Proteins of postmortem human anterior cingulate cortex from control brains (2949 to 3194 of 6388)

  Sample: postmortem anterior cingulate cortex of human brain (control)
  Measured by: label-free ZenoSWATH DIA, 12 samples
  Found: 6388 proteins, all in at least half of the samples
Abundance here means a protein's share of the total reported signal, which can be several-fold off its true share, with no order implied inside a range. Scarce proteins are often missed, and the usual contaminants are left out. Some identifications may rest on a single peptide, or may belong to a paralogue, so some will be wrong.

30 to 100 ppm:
  AARS2 – Alanine--tRNA ligase, mitochondrial
  AGPS – Alkyldihydroxyacetonephosphate synthase, peroxisomal
  AKR1B10 – Aldo-keto reductase family 1 member B10
  AMH – Muellerian-inhibiting factor
  AP1S2 – AP-1 complex subunit sigma-2
  APPL2 – DCC-interacting protein 13-beta
  ARHGAP32 – Rho GTPase-activating protein 32
  C19orf12 – Protein C19orf12
  C2CD2 – C2 domain-containing protein 2
  CAND2 – Cullin-associated NEDD8-dissociated protein 2
  CARS2 – Probable cysteine--tRNA ligase, mitochondrial
  CC2D1A – Coiled-coil and C2 domain-containing protein 1A
  CCDC90B – Coiled-coil domain-containing protein 90B, mitochondrial
  CDH11 – Cadherin-11
  CHN1 – N-chimaerin
  CHP1 – Calcineurin B homologous protein 1
  CLPP – ATP-dependent Clp protease proteolytic subunit, mitochondrial
  CNK3/IPCEF1 – CNK3/IPCEF1 fusion protein
  CPNE9 – Copine-9
  CPSF6 – Cleavage and polyadenylation specificity factor subunit 6
  CUL4A – Cullin-4A
  CYP46A1 – Cholesterol 24-hydroxylase
  DAAM2 – Disheveled-associated activator of morphogenesis 2
  DGKE – Diacylglycerol kinase epsilon
  DGUOK – Deoxyguanosine kinase, mitochondrial
  DHRS11 – Dehydrogenase/reductase SDR family member 11
  EFR3A – Protein EFR3 homolog A
  ELAVL3 – ELAV-like protein 3
  ELN – Elastin
  EMC7 – Endoplasmic reticulum membrane protein complex subunit 7
  EML4 – Echinoderm microtubule-associated protein-like 4
  ERLIN1 – Erlin-1
  FBLN2 – Fibulin-2
  FNBP1 – Formin-binding protein 1
  GALM – Galactose mutarotase
  GRIA4 – Glutamate receptor 4
  ISCA2 – Iron-sulfur cluster assembly 2 homolog, mitochondrial
  ITM2B – Integral membrane protein 2B
  KIFAP3 – Kinesin-associated protein 3
  KYAT1 – Kynurenine--oxoglutarate transaminase 1
  LRRC4B – Leucine-rich repeat-containing protein 4B
  LSM7 – U6 snRNA-associated Sm-like protein LSm7
  MICAL3 – [F-actin]-monooxygenase MICAL3
  MLYCD – Malonyl-CoA decarboxylase, mitochondrial
  MTHFD1L – Monofunctional C1-tetrahydrofolate synthase, mitochondrial
  MTMR9 – Myotubularin-related protein 9
  MTOR – Serine/threonine-protein kinase mTOR
  MYO18B – Unconventional myosin-XVIIIb
  NBEA – Neurobeachin
  NMRAL1 – NmrA-like family domain-containing protein 1
  NOVA2 – RNA-binding protein Nova-2
  NPC1 – NPC intracellular cholesterol transporter 1
  NUP50 – Nuclear pore complex protein Nup50
  OSGEP – tRNA N6-adenosine threonylcarbamoyltransferase
  PEA15 – Astrocytic phosphoprotein PEA-15
  PIGS – GPI-anchor transamidase component PIGS
  PIGT – GPI-anchor transamidase component PIGT
  PIP4P1 – Type 1 phosphatidylinositol 4,5-bisphosphate 4-phosphatase
  PLCXD3 – PI-PLC X domain-containing protein 3
  PPM1E – Protein phosphatase 1E
  PPM1K – Protein phosphatase Mn(2+)-dependent 1K
  RASA1 – Ras GTPase-activating protein 1
  RECQL – ATP-dependent DNA helicase Q1
  RIMS3 – Regulating synaptic membrane exocytosis protein 3
  RLBP1 – Retinaldehyde-binding protein 1
  RNF170 – E3 ubiquitin-protein ligase RNF170
  RPA1 – Replication protein A 70 kDa DNA-binding subunit
  RPL19 – Large ribosomal subunit protein eL19
  RPS21 – Small ribosomal subunit protein eS21
  SART3 – Spliceosome associated factor 3, U4/U6 recycling protein
  SCD5 – Stearoyl-CoA desaturase 5
  SCFD1 – Sec1 family domain-containing protein 1
  SCN9A – Sodium channel protein type 9 subunit alpha
  SH2D5 – SH2 domain-containing protein 5
  SH3BGRL – Adapter SH3BGRL
  SIGMAR1 – Sigma non-opioid intracellular receptor 1
  SKIC2 – Superkiller complex protein 2
  SLC25A20 – Mitochondrial carnitine/acylcarnitine carrier protein
  SPOCK2 – Testican-2
  SRSF11 – Serine/arginine-rich splicing factor 11
  SZT2 – KICSTOR complex protein SZT2
  TAMM41 – Phosphatidate cytidylyltransferase, mitochondrial
  TANGO2 – Transport and Golgi organization protein 2 homolog
  TERF2IP – Telomeric repeat-binding factor 2-interacting protein 1
  TGFBRAP1 – Transforming growth factor-beta receptor-associated protein 1
  TM9SF3 – Transmembrane 9 superfamily member 3
  TMCO1 – Calcium load-activated calcium channel
  TMEM97 – Sigma intracellular receptor 2
  TOM1L1 – TOM1-like protein 1
  TPD52L1 – Tumor protein D53
  TRMT112 – Multifunctional methyltransferase subunit TRM112-like protein
  UQCC1 – Ubiquinol-cytochrome c reductase complex assembly factor 1
  VMA22 – Vacuolar ATPase assembly protein VMA22
  WASHC4 – WASH complex subunit 4
  WDR45 – WD repeat domain phosphoinositide-interacting protein 4
  WDR45B – WD repeat domain phosphoinositide-interacting protein 3
  ZMPSTE24 – CAAX prenyl protease 1 homolog

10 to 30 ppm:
  ABCF2 – ATP-binding cassette sub-family F member 2
  ABHD11 – sn-1-specific diacylglycerol lipase ABHD11
  ACP2 – Lysosomal acid phosphatase
  AHSG – Alpha-2-HS-glycoprotein
  AIFM3 – Apoptosis-inducing factor 3
  ALDH1B1 – Aldehyde dehydrogenase X, mitochondrial
  ANKRD29 – Ankyrin repeat domain-containing protein 29
  AP3B1 – AP-3 complex subunit beta-1
  AP3S2 – AP-3 complex subunit sigma-2
  ARFIP1 – Arfaptin-1
  ARL1 – ADP-ribosylation factor-like protein 1
  ARL6 – ADP-ribosylation factor-like protein 6
  ARMC8 – Armadillo repeat-containing protein 8
  ASL – Argininosuccinate lyase
  BCAT2 – Branched-chain-amino-acid aminotransferase, mitochondrial
  BCKDK – Branched-chain alpha-ketoacid dehydrogenase kinase
  BRSK2 – Serine/threonine-protein kinase BRSK2
  CAMSAP1 – Calmodulin-regulated spectrin-associated protein 1
  CBARP – Voltage-dependent calcium channel beta subunit-associated regulatory protein
  CCDC136 – Coiled-coil domain-containing protein 136
  CCDC88A – Girdin
  CDC42BPA – Serine/threonine-protein kinase MRCK alpha
  CDH10 – Cadherin-10
  CFB – Complement factor B
  CHORDC1 – Cysteine and histidine-rich domain-containing protein 1
  CKM – Creatine kinase M-type
  CLIP1 – CAP-Gly domain-containing linker protein 1
  COG8 – Conserved oligomeric Golgi complex subunit 8
  COMMD9 – COMM domain-containing protein 9
  COPE – Coatomer subunit epsilon
  COQ10B – Coenzyme Q-binding protein COQ10 homolog B, mitochondrial
  CORO7 – Coronin-7
  CSNK1A1 – Casein kinase I isoform alpha
  CTNNA1 – Catenin alpha-1
  CTSH – Pro-cathepsin H
  CYB5A – Cytochrome b5
  DCX – Neuronal migration protein doublecortin
  DDI2 – Protein DDI1 homolog 2
  DGKQ – Diacylglycerol kinase theta
  DHRS1 – Dehydrogenase/reductase SDR family member 1
  DOCK4 – Dedicator of cytokinesis protein 4
  DRG2 – Developmentally-regulated GTP-binding protein 2
  EDIL3 – EGF-like repeat and discoidin I-like domain-containing protein 3
  EHD4 – EH domain-containing protein 4
  EIF4H – Eukaryotic translation initiation factor 4H
  EPHB6 – Ephrin type-B receptor 6
  EPHX4 – Epoxide hydrolase 4
  ERLEC1 – Endoplasmic reticulum lectin 1
  F13A1 – Coagulation factor XIII A chain
  FABP1 – Fatty acid-binding protein, liver
  FAF1 – FAS-associated factor 1
  FAM177A1 – Protein FAM177A1
  FAM98A – Protein FAM98A
  FASTKD2 – FAST kinase domain-containing protein 2, mitochondrial
  FBXO3 – F-box only protein 3
  FCER1G – High affinity immunoglobulin epsilon receptor subunit gamma
  FHIP2A – FHF complex subunit HOOK interacting protein 2A
  FTO – Alpha-ketoglutarate-dependent dioxygenase FTO
  GALE – UDP-glucose 4-epimerase
  GTF2I – General transcription factor II-I
  GYS1 – Glycogen [starch] synthase, muscle
  HDAC2 – Histone deacetylase 2
  HECTD4 – Probable E3 ubiquitin-protein ligase HECTD4
  HINT2 – Adenosine 5'-monophosphoramidase HINT2
  HNRNPLL – Heterogeneous nuclear ribonucleoprotein L-like
  HOOK3 – Protein Hook homolog 3
  ICAM1 – Intercellular adhesion molecule 1
  IGHV3-74 – Immunoglobulin heavy variable 3-74
  IGKV4-1 – Immunoglobulin kappa variable 4-1
  IGLV1-47 – Immunoglobulin lambda variable 1-47
  ILK – Scaffold protein ILK
  ITGA6 – Integrin alpha-6
  KANK1 – KN motif and ankyrin repeat domain-containing protein 1
  KCNC1 – Voltage-gated potassium channel KCNC1
  KCTD21 – BTB/POZ domain-containing protein KCTD21
  L2HGDH – L-2-hydroxyglutarate dehydrogenase, mitochondrial
  LIMK1 – LIM domain kinase 1
  LIPA – Lysosomal acid lipase/cholesteryl ester hydrolase
  MAGED2 – Melanoma-associated antigen D2
  METAP2 – Methionine aminopeptidase 2
  MGST2 – Microsomal glutathione S-transferase 2
  MOGS – Mannosyl-oligosaccharide glucosidase
  MON2 – Protein MON2 homolog
  MRPL1 – Large ribosomal subunit protein uL1m
  MRPS16 – Small ribosomal subunit protein bS16m
  MRRF – Ribosome-recycling factor, mitochondrial
  MTARC1 – Mitochondrial amidoxime-reducing component 1
  MTHFD2 – Bifunctional methylenetetrahydrofolate dehydrogenase/cyclohydrolase, mitochondrial
  MTM1 – Myotubularin
  MYG1 – MYG1 exonuclease
  NARS2 – Asparaginyl-tRNA synthetase
  NCLN – BOS complex subunit NCLN
  NECTIN2 – Nectin-2
  NOP58 – Nucleolar protein 58
  NSDHL – Sterol-4-alpha-carboxylate 3-dehydrogenase, decarboxylating
  NT5C – 5'(3')-deoxyribonucleotidase, cytosolic type
  OLFM3 – Noelin-3
  PDF – Peptide deformylase, mitochondrial
  PLXNB2 – Plexin-B2
  PRCP – Lysosomal Pro-X carboxypeptidase
  PRMT8 – Protein arginine N-methyltransferase 8
  PTCD3 – Small ribosomal subunit protein mS39
  PUDP – Pseudouridine-5'-phosphatase
  PXK – PX domain-containing protein kinase-like protein
  RAB6D – Ras-related protein Rab-6D
  RAE1 – mRNA export factor RAE1
  RASGRP2 – RAS guanyl-releasing protein 2
  RBM39 – RNA-binding protein 39
  RFK – Riboflavin kinase
  RGS20 – Regulator of G-protein signaling 20
  RHOT2 – Mitochondrial Rho GTPase 2
  RPS28 – Small ribosomal subunit protein eS28
  S100A8 – Protein S100-A8
  SCN1B – Sodium channel regulatory subunit beta-1
  SCYL2 – SCY1-like protein 2
  SEC61A1 – Protein transport protein Sec61 subunit alpha isoform 1
  SENP8 – Sentrin-specific protease 8
  SERPINF1 – Pigment epithelium-derived factor
  SF3B1 – Splicing factor 3B subunit 1
  SLC17A6 – Vesicular glutamate transporter 2
  SLC22A23 – Solute carrier family 22 member 23
  SMIM20 – Small integral membrane protein 20
  SPCS3 – Signal peptidase complex subunit 3
  SRPRB – Signal recognition particle receptor subunit beta
  STMN2 – Stathmin-2
  STT3B – Dolichyl-diphosphooligosaccharide--protein glycosyltransferase subunit STT3B
  SYNGR2 – Synaptogyrin-2
  SYT17 – Synaptotagmin-17
  TAGLN2 – Transgelin-2
  TAPT1 – Transmembrane anterior posterior transformation protein 1 homolog
  TIMM29 – Mitochondrial import inner membrane translocase subunit Tim29
  TMEM94 – Transmembrane protein 94
  TOMM40L – Mitochondrial import receptor subunit TOM40B
  TP53I11 – Tumor protein p53-inducible protein 11
  TRAF3 – TNF receptor-associated factor 3
  TRIM25 – E3 ubiquitin/ISG15 ligase TRIM25
  TRPV2 – Transient receptor potential cation channel subfamily V member 2
  TSNAX – Translin-associated protein X
  U2AF1 – Splicing factor U2AF 35 kDa subunit
  UAP1 – UDP-N-acetylhexosamine pyrophosphorylase
  UBE2Q1 – Ubiquitin-conjugating enzyme E2 Q1
  UMPS – Uridine 5'-monophosphate synthase
  UROD – Uroporphyrinogen decarboxylase
  VTI1A – Vesicle transport through interaction with t-SNAREs homolog 1A
  VWA8 – von Willebrand factor A domain-containing protein 8
  WASH6P – WAS protein family homolog 6
  WDR17 – WD repeat-containing protein 17
  WIPF3 – WAS/WASL-interacting protein family member 3
  ZYG11B – Protein zyg-11 homolog B